**Mus musculus Ppfia2, Liprin-alpha-2**

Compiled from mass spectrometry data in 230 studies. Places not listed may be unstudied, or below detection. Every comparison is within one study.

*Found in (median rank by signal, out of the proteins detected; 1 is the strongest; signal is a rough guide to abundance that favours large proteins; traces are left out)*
- cortical neurons (Mus musculus with West Nile virus) | no. 490 of 4800 (1 study)
- primary neurons | no. 720 of 9200 (1 study)
- cultured hippocampal neurons | no. 580 of 4400 (1 study)
- cardiomyocytes | no. 820 of 5500 (1 study)
- spermatogonia | no. 970 of 7300 (1 study)
- thalamus | no. 1100 of 8800 (1 study)
- hippocampal neurons | no. 1000 of 7300 (2 studies, 850 to 1200)
- cortical neurons | no. 1000 of 5200 (8 studies, middle half 450 to 1300)
- brainstem | no. 1000 of 5000 (2 studies, 620 to 1500)
- corpus callosum | no. 1100 of 5100 (2 studies, 890 to 1200)
- spermatocytes | no. 1300 of 7000 (1 study)
- prefrontal cortex | no. 1200 of 5600 (4 studies, 500 to 1400)
- mixed forebrain culture | no. 1100 of 3300 (1 study)
- dentate gyrus | no. 1200 of 3800 (2 studies, 1000 to 1400)
- hippocampus | no. 1300 of 4300 (38 studies, middle half 830 to 1800)
- cerebral cortex | no. 1400 of 4800 (14 studies, middle half 1200 to 2000)
- neuroblastoma tumor | no. 1800 of 8200 (2 studies, 1200 to 2500)
- frontal cortex | no. 1500 of 5400 (2 studies, 1400 to 1600)
- olfactory bulb | no. 1300 of 3600 (3 studies, 800 to 1400)
- round spermatids | no. 1900 of 7000 (1 study)
- brain | no. 1600 of 5200 (40 studies, middle half 970 to 2300)
- dentate gyrus granule cell layer | no. 1500 of 3700 (1 study)
- striatum | no. 1800 of 5700 (7 studies, 520 to 2400)
- cortico-hippocampal neurons | no. 1600 of 3800 (1 study)
- neural retina | no. 2000 of 6200 (2 studies, 1900 to 2100)
- hippocampal slice culture | no. 1100 of 1700 (1 study)
- retina | no. 1800 of 4500 (10 studies, middle half 1500 to 2000)
- hippocampal CA pyramidal cell layer | no. 1700 of 3800 (1 study)
- cortex | no. 1800 of 4200 (1 study)
- Purkinje cells | no. 1500 of 2600 (1 study)
- hypothalamus | no. 2300 of 6200 (6 studies, 1400 to 3600)
- cerebellum | no. 2200 of 5500 (9 studies, middle half 1700 to 2200)
- B16-F10 cells | no. 2500 of 7400 (1 study)
- cancer-associated fibroblasts | no. 2300 of 5500 (1 study)
- cortical GFP-negative cells | no. 2200 of 4700 (1 study)
- midbrain | no. 2400 of 5100 (1 study)
- activated CD4+ T cells | no. 2300 of 4800 (1 study)
- tenocytes | no. 2700 of 6200 (1 study)
- dorsal root ganglion | no. 3200 of 8800 (2 studies, 2800 to 3700)
- ventral tegmental area | no. 2000 of 3200 (1 study)
- late 2-cell embryo | no. 2600 of 5200 (2 studies, 2500 to 2600)
- pericytes | no. 2500 of 5000 (1 study)
- forebrain excitatory neurons | no. 2400 of 4700 (1 study)
- spinal cord | no. 2600 of 5300 (2 studies, 2000 to 3200)
- muscle stem cells | no. 3000 of 6900 (1 study)
- liver | no. 3000 of 6200 (7 studies, 880 to 5300)
- sciatic nerve | no. 3300 of 7000 (3 studies, 3100 to 3500)
- inhibitory forebrain neurons | no. 2500 of 3800 (1 study)
- embryonic cerebral cortex | no. 3200 of 6200 (2 studies, 3200 to 3300)
- late 1-cell embryo | no. 3000 of 5200 (2 studies, 2500 to 3400)
- nucleus accumbens | no. 3100 of 5400 (1 study)
- microglia | no. 3300 of 6000 (3 studies, 1800 to 6100)
- MII oocytes | no. 3100 of 5200 (2 studies, 2900 to 3300)
- immortalized bone marrow-derived macrophages | no. 3200 of 5700 (2 studies, 2700 to 3800)
- embryonic fibroblasts | no. 3600 of 6900 (5 studies, 3100 to 5400)
- bone marrow-derived macrophages | no. 3900 of 7800 (1 study)
- Th2 cells | no. 3700 of 7100 (1 study)
- kidney | no. 3400 of 5900 (6 studies, 2600 to 5200)
- paw skin | no. 3900 of 6900 (2 studies, 3600 to 4300)
- MIN6 cells | no. 4300 of 8300 (1 study)
- colon | no. 4600 of 9400 (2 studies, 4500 to 4700)
- embryo head | no. 4100 of 7400 (1 study)
- calvarial osteoblasts | no. 3400 of 4800 (1 study)
- embryonic stem cells | no. 4200 of 7200 (3 studies, 3000 to 4500)
- Hepa 1-6 cells | no. 4400 of 7800 (1 study)
- E0771 cells | no. 3900 of 6000 (1 study)
- NIH-3T3 cells | no. 3900 of 5700 (1 study)
- cardiac outflow tract | no. 4200 of 6200 (1 study)
- ovary | no. 4900 of 7900 (1 study)
- spleen | no. 5200 of 8600 (2 studies, 4800 to 5600)
- CD8+ T cells | no. 4600 of 6700 (1 study)
- Neuro-2a cells | no. 4800 of 7200 (2 studies)
- T cells | no. 4900 of 7400 (1 study)
- glomeruli | no. 6500 of 9700 (1 study)

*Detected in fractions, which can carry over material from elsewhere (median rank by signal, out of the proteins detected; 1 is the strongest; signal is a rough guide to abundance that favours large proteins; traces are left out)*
- cerebral cortex, synaptoneurosomes | no. 430 of 8600 (1 study)
- hippocampus, FACS-sorted mossy fiber synaptosomes | no. 310 of 2400 (1 study)
- cerebral cortex, synaptosomes | no. 590 of 4800 (1 study)
- hippocampus, autophagic vesicles | no. 380 of 1800 (1 study)
- brain, membranes | no. 620 of 4300 (2 studies, 560 to 680)
- brain, synaptosomes | no. 500 of 1800 (1 study)
- hippocampus, synaptic membranes | no. 650 of 2900 (1 study)
- hippocampus, synaptosomes | no. 900 of 5000 (3 studies, 460 to 2300)
- prefrontal cortex, synaptic membranes | no. 700 of 3100 (1 study)
- cerebellum, synaptic membranes | no. 700 of 3000 (1 study)
- striatum, synaptic membranes | no. 750 of 3000 (1 study)
- striatum, synaptosomes | no. 1400 of 7800 (1 study)
- dermal microvascular endothelial cells, extracellular vesicles | no. 910 of 3300 (1 study)
- brain, synaptic vesicles | no. 910 of 3100 (1 study)

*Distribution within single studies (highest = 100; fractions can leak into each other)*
- brain 100, kidney 17, liver 14
- brain 100, liver 51, kidney 41
- hippocampus 100, olfactory bulb 85, frontal cortex 73, septum 70, down to cerebellum 44

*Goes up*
- untreated culture for 12 h vs 0 h — cultured early preimplantation embryos of mice — 3.4-fold (n=2)
- Clpp knockout vs control, both with non-targeting siRNA — immortalized mouse embryonic fibroblasts — quantified only in CLPP KO (n=3)
- Lonp1 siRNA knockdown (48 h) vs non-targeting siRNA — immortalized mouse embryonic fibroblasts — quantified only in LONP1 KD (n=3)
- Clpp knockout plus Lonp1 knockdown vs control — immortalized mouse embryonic fibroblasts — quantified only in CLPP KO + LONP1 KD (n=3)
- LPS (6 h) vs untreated — immortalized mouse macrophages (wild type) — quantified only in WT LPS 6 h (n=3)
- Neisseria OMVs (50 µg/mL, 24 h) vs PBS — mouse macrophages in culture — 1.6-fold (n=3)
- E15.5 vs E14 — neocortex lysate of CD-1 mice — 2.5-fold (n=3)
- E17 vs E15.5 — polysome fraction from neocortex of CD-1 mice — 3.7-fold (n=3)
- valinomycin with oleic acid vs valinomycin alone — mouse NIH-3T3 fibroblasts — quantified only in Valinomycin + oleic acid (n=3)

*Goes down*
- 4 weeks vs 1 week of age — brain of C57BL/6J mice — 1.7-fold (n=9)
- high-fat diet vs normal chow diet — liver of mice — 4.4-fold (n=8)
- day 3 vs day 1 after plating, Erk1 R84H — NIH3T3 mouse fibroblast stable clones expressing human Erk1 — 2.5-fold (n=3)
- 24 h 2D culture of primary hepatocytes vs whole liver — primary hepatocytes isolated from liver of adult male C57BL/6NTac mice and 2D-cultured vs liver of adult male C57BL/6NTac mice — quantified only in Liver (n=8)
- imiquimod with vehicle gel vs vehicle gel only — back skin of adult mice — 1.7-fold (n=6)

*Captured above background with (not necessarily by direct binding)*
- anti-RBM5 rabbit antibody pull-down vs no-antibody control, wild type — brain tissue of wild-type and R6/2 Huntington's disease model mice, co-immunoprecipitation — quantified only in WT RBM5 rabbit Ab (n=4)
- Nb381-DBF (GRID2-targeted) vs MBF-COOH photosensitizer — biotin-labeled proteins enriched from mouse cerebellum after in vivo photo-proximity labeling with labeling reagent 2 — 2.8-fold (n=2)
- Myc-BirA*-TRIM9 deltaRING pull-down vs Myc-BirA* alone — streptavidin pull-downs of biotinylated proteins from cultured mouse embryonic cortical neurons — 3.3-fold (n=2)
- Myc-BirA*-TRIM67 deltaRING pull-down vs Myc-BirA* alone — streptavidin pull-downs of biotinylated proteins from cultured mouse embryonic cortical neurons — 5.7-fold (n=2)
- GFP-liprin-α1 pull-down vs GFP alone, basal glucose — anti-GFP pull-downs from mouse MIN6 cells expressing GFP-liprin-α1 vs anti-GFP pull-downs from mouse MIN6 cells expressing GFP — quantified only in Liprin basal (n=3)
- GFP-liprin-α1 pull-down vs GFP alone, stimulated glucose — anti-GFP pull-downs from mouse MIN6 cells expressing GFP-liprin-α1 vs anti-GFP pull-downs from mouse MIN6 cells expressing GFP — quantified only in Liprin stimulated (n=3)
- APEX2 labeling vs APEX2-negative control — streptavidin pull-downs from striatum of adult mice with APEX2 expressed in dopaminergic neurons — quantified only in Str APEX2 (n=4)

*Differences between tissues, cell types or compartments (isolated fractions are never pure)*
- brain capillary fraction vs whole brain lysate — Mus musculus — 1.7-fold lower (n=4)
- cerebellum vs frontal cortex — Mus musculus — 1.7-fold lower (n=8)
- GFP-positive interneurons vs GFP-negative cells, both from sham mice — Mus musculus — 2.6-fold higher (n=6)
- cTECs vs mTECs — Mus musculus — 1.3-fold higher (n=3)
- hippocampus vs cerebral cortex — Mus musculus — 1.7-fold higher (n=16)
- kidney vs brain — Mus musculus — 5.8-fold lower (n=2)
- kidney vs brain — Mus musculus — 2.5-fold lower (n=2)
- liver vs brain — Mus musculus — 6.9-fold lower (n=2)
- liver vs brain — Mus musculus — 2-fold lower (n=2)

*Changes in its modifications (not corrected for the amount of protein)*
- S538 phosphorylation (Q8BSS9): TrkC D240A;D242A knock-in vs wild type — cortex of 4-6 week-old mice — 1.5-fold higher (n=4)
- S731 phosphorylation (Q8BSS9): TrkC D240A;D242A knock-in vs wild type — cortex of 4-6 week-old mice — 1.7-fold lower (n=4)
- T237 phosphorylation (Q8BSS9): pilocarpine-induced status epilepticus vs mock treatment, both 4 h after, diazepam given to both — hippocampus of adult male C57BL/6N mice — 1.3-fold lower (n=4)